**Proteome of human sperm in unselected semen from infertile men with high sperm DNA fragmentation (rows 1–258 of 2588)**

Sperm in the original semen of infertile men with a high level of sperm DNA fragmentation were lysed and analysed by label-free LC-MS/MS, before any sperm selection was applied. The study compares this unselected material with sperm recovered by several selection techniques, which aim to enrich cells with intact DNA for assisted reproduction.

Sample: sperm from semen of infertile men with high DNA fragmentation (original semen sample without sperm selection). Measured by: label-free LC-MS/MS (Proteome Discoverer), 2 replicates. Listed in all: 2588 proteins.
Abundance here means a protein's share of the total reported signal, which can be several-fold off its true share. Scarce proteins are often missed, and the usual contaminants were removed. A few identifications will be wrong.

| rank | gene | amount (%) |
| --- | --- | --- |
| 1 | AKAP4 | 3.1 |
| 2 | SEMG2 | 2 |
| 3 | SEMG1 | 1.9 |
| 4 | H2AC6 | 1.9 |
| 5 | H4C1 | 1.7 |
| 6 | AKAP3 | 1.4 |
| 7 | RPL26 | 1.2 |
| 8 | TUBA3D | 1.2 |
| 9 | CLU | 1.1 |
| 10 | ACTB | 0.91 |
| 11 | HYDIN | 0.9 |
| 12 | TUBB4B | 0.89 |
| 13 | HSP90AA1 | 0.87 |
| 14 | HSPA2 | 0.82 |
| 15 | DDT | 0.81 |
| 16 | FN1 | 0.8 |
| 17 | RUVBL2 | 0.79 |
| 18 | GK2 | 0.74 |
| 19 | LDHC | 0.7 |
| 20 | GSTM3 | 0.69 |
| 21 | ODF2 | 0.64 |
| 22 | MAN2C1 | 0.64 |
| 23 | NUP93 | 0.63 |
| 24 | CRISP1 | 0.63 |
| 25 | POF1B | 0.62 |
| 26 | GAPDHS | 0.59 |
| 27 | UGP2 | 0.58 |
| 28 | ODF1 | 0.55 |
| 29 | AGPAT5 | 0.53 |
| 30 | CPD | 0.51 |
| 31 | ACR | 0.49 |
| 32 | ALOX5 | 0.47 |
| 33 | PKM | 0.44 |
| 34 | NME8 | 0.43 |
| 35 | H2BC1 | 0.42 |
| 36 | HSP90B1 | 0.41 |
| 37 | ASRGL1 | 0.41 |
| 38 | LCP1 | 0.4 |
| 39 | CFAP263 | 0.4 |
| 40 | TCP11L2 | 0.38 |
| 41 | TUBB2B | 0.37 |
| 42 | VARS1 | 0.37 |
| 43 | ALDOA | 0.37 |
| 44 | ACOT13 | 0.37 |
| 45 | DNAH8 | 0.34 |
| 46 | TPI1 | 0.34 |
| 47 | NUP210L | 0.34 |
| 48 | SPANXB1 | 0.33 |
| 49 | VCP | 0.33 |
| 50 | H3-3A | 0.33 |
| 51 | HK1 | 0.32 |
| 52 | APCS | 0.32 |
| 53 | GATD3B | 0.31 |
| 54 | MPI | 0.29 |
| 55 | ATP5F1A | 0.29 |
| 56 | HYOU1 | 0.29 |
| 57 | SAMM50 | 0.29 |
| 58 | PSMD7 | 0.28 |
| 59 | RASA3 | 0.28 |
| 60 | CCDC136 | 0.27 |
| 61 | SPAG17 | 0.27 |
| 62 | EEF1G | 0.27 |
| 63 | GPX4 | 0.27 |
| 64 | HSPA5 | 0.26 |
| 65 | TUBGCP2 | 0.26 |
| 66 | DSP | 0.25 |
| 67 | SPESP1 | 0.24 |
| 68 | ACP3 | 0.23 |
| 69 | PDIA3 | 0.23 |
| 70 | CKB | 0.23 |
| 71 | CUL3 | 0.22 |
| 72 | ANPEP | 0.22 |
| 73 | IMMT | 0.22 |
| 74 | FASN | 0.21 |
| 75 | VDAC2 | 0.21 |
| 76 | RUVBL1 | 0.21 |
| 77 | KLK3 | 0.21 |
| 78 | PGK2 | 0.2 |
| 79 | RPS27A | 0.2 |
| 80 | DCHS1 | 0.2 |
| 81 | ZPBP | 0.2 |
| 82 | ITPR3 | 0.2 |
| 83 | TPP2 | 0.2 |
| 84 | IMPA1 | 0.2 |
| 85 | PSMD12 | 0.19 |
| 86 | DNAH17 | 0.19 |
| 87 | PGC | 0.19 |
| 88 | TEKT3 | 0.19 |
| 89 | CAMP | 0.19 |
| 90 | ALMS1 | 0.19 |
| 91 | ANXA5 | 0.19 |
| 92 | LARS1 | 0.18 |
| 93 | RAB2A | 0.18 |
| 94 | KPNB1 | 0.18 |
| 95 | CCT8 | 0.18 |
| 96 | GAPDH | 0.18 |
| 97 | ATP5F1B | 0.18 |
| 98 | ARHGAP45 | 0.18 |
| 99 | ENO1 | 0.17 |
| 100 | TSGA10 | 0.17 |
| 101 | EEF2 | 0.17 |
| 102 | SPATA18 | 0.17 |
| 103 | TEKTIP1 | 0.17 |
| 104 | NUP214 | 0.17 |
| 105 | SELENBP1 | 0.16 |
| 106 | ACO2 | 0.16 |
| 107 | EEF1A1 | 0.16 |
| 108 | FCGBP | 0.16 |
| 109 | IDH1 | 0.16 |
| 110 | VDAC3 | 0.16 |
| 111 | CPT1B | 0.16 |
| 112 | GOT1 | 0.16 |
| 113 | TRIM42 | 0.16 |
| 114 | HSPA1B | 0.16 |
| 115 | ACACA | 0.16 |
| 116 | PFKP | 0.15 |
| 117 | HSPA1L | 0.15 |
| 118 | TSC2 | 0.15 |
| 119 | ACSL1 | 0.15 |
| 120 | PSMA1 | 0.15 |
| 121 | CABYR | 0.15 |
| 122 | PSMD1 | 0.14 |
| 123 | CAND1 | 0.14 |
| 124 | DEFA1 | 0.14 |
| 125 | ELANE | 0.14 |
| 126 | INSL6 | 0.14 |
| 127 | HADHA | 0.14 |
| 128 | YWHAZ | 0.14 |
| 129 | DPY19L2 | 0.14 |
| 130 | TGM4 | 0.14 |
| 131 | MYH9 | 0.13 |
| 132 | NRDC | 0.13 |
| 133 | TTN | 0.13 |
| 134 | C2orf16 | 0.13 |
| 135 | MIOS | 0.13 |
| 136 | PRDX1 | 0.13 |
| 137 | IPO5 | 0.13 |
| 138 | USO1 | 0.13 |
| 139 | DARS1 | 0.13 |
| 140 | FSCN3 | 0.13 |
| 141 | A1BG | 0.13 |
| 142 | LRRC37A | 0.13 |
| 143 | ME2 | 0.13 |
| 144 | SND1 | 0.13 |
| 145 | UQCRC1 | 0.13 |
| 146 | ROPN1 | 0.13 |
| 147 | MENT | 0.12 |
| 148 | LAMA5 | 0.12 |
| 149 | LAP3 | 0.12 |
| 150 | MDH2 | 0.12 |
| 151 | CCIN | 0.12 |
| 152 | HSPA8 | 0.12 |
| 153 | TEKT5 | 0.12 |
| 154 | ACRBP | 0.12 |
| 155 | ACE | 0.12 |
| 156 | LDHA | 0.12 |
| 157 | SEC16A | 0.12 |
| 158 | GPI | 0.12 |
| 159 | NUP205 | 0.12 |
| 160 | TUBB | 0.12 |
| 161 | DECR1 | 0.12 |
| 162 | LMAN2 | 0.12 |
| 163 | CLTC | 0.12 |
| 164 | SLC2A14 | 0.12 |
| 165 | NDRG2 | 0.11 |
| 166 | HSP90AB1 | 0.11 |
| 167 | UBA1 | 0.11 |
| 168 | NSF | 0.11 |
| 169 | CSE1L | 0.11 |
| 170 | PPP5C | 0.11 |
| 171 | PSMB5 | 0.11 |
| 172 | RAB14 | 0.11 |
| 173 | H2AC1 | 0.11 |
| 174 | SPACA1 | 0.1 |
| 175 | SCCPDH | 0.1 |
| 176 | ANXA2 | 0.1 |
| 177 | PRKAR1A | 0.1 |
| 178 | GLUL | 0.1 |
| 179 | LEFTY1 | 0.1 |
| 180 | IQCN | 0.1 |
| 181 | CCT3 | 0.1 |
| 182 | ABCC4 | 0.1 |
| 183 | FSIP2 | 0.1 |
| 184 | CPE | 0.098 |
| 185 | PDHB | 0.098 |
| 186 | PSME4 | 0.097 |
| 187 | AZGP1 | 0.096 |
| 188 | PFN1 | 0.096 |
| 189 | PRDX6 | 0.094 |
| 190 | PSMA8 | 0.093 |
| 191 | XPO7 | 0.093 |
| 192 | LAMB2 | 0.093 |
| 193 | IQGAP2 | 0.092 |
| 194 | PLEC | 0.092 |
| 195 | RAB3D | 0.091 |
| 196 | ACTL9 | 0.089 |
| 197 | ACTRT2 | 0.089 |
| 198 | RAB28 | 0.087 |
| 199 | CYB5R2 | 0.087 |
| 200 | PSMB6 | 0.087 |
| 201 | MUC6 | 0.086 |
| 202 | ACAT1 | 0.086 |
| 203 | THNSL1 | 0.086 |
| 204 | SDHA | 0.086 |
| 205 | FAM170A | 0.085 |
| 206 | PRKACA | 0.085 |
| 207 | RPSA | 0.085 |
| 208 | TEKT2 | 0.085 |
| 209 | HSPA4L | 0.083 |
| 210 | CRYAB | 0.082 |
| 211 | ACOT8 | 0.082 |
| 212 | ERGIC3 | 0.081 |
| 213 | SLC25A31 | 0.081 |
| 214 | P4HB | 0.081 |
| 215 | CCT5 | 0.081 |
| 216 | PPP2R1A | 0.08 |
| 217 | MDN1 | 0.08 |
| 218 | UQCRC2 | 0.08 |
| 219 | THAP9 | 0.08 |
| 220 | ATP2B4 | 0.08 |
| 221 | TEKT4 | 0.079 |
| 222 | DNALI1 | 0.079 |
| 223 | RPN1 | 0.079 |
| 224 | PGD | 0.079 |
| 225 | CFAP58 | 0.079 |
| 226 | PHGDH | 0.078 |
| 227 | ASS1 | 0.078 |
| 228 | EEF1B2 | 0.078 |
| 229 | CNDP2 | 0.077 |
| 230 | UGGT1 | 0.077 |
| 231 | SLC25A1 | 0.076 |
| 232 | CCT7 | 0.076 |
| 233 | HADHB | 0.076 |
| 234 | DPP4 | 0.076 |
| 235 | ACTN4 | 0.076 |
| 236 | CCT4 | 0.076 |
| 237 | OPHN1 | 0.075 |
| 238 | SLPI | 0.075 |
| 239 | SLC25A3 | 0.075 |
| 240 | GNAS | 0.075 |
| 241 | PAFAH1B3 | 0.075 |
| 242 | ECM1 | 0.075 |
| 243 | AARSD1 | 0.075 |
| 244 | TUFM | 0.075 |
| 245 | PSMD3 | 0.074 |
| 246 | TCP1 | 0.074 |
| 247 | HPRT1 | 0.074 |
| 248 | SPACDR | 0.074 |
| 249 | ASPM | 0.074 |
| 250 | NDUFS1 | 0.074 |
| 251 | JAK1 | 0.073 |
| 252 | ATP1A1 | 0.073 |
| 253 | CCT2 | 0.073 |
| 254 | CS | 0.072 |
| 255 | MGAM | 0.072 |
| 256 | EZR | 0.072 |
| 257 | LRRC37B | 0.072 |
| 258 | HSPD1 | 0.071 |

Abundant proteins include many typical of the sperm flagellum, such as the fibrous-sheath scaffolds AKAP4 and AKAP3 and the outer dense fibre proteins ODF1 and ODF2, together with testis-specific glycolytic enzymes such as GAPDHS and LDHC. Semenogelin-1, semenogelin-2 and clusterin also rank high because the sample was unprocessed semen, so seminal plasma proteins come along with the cells.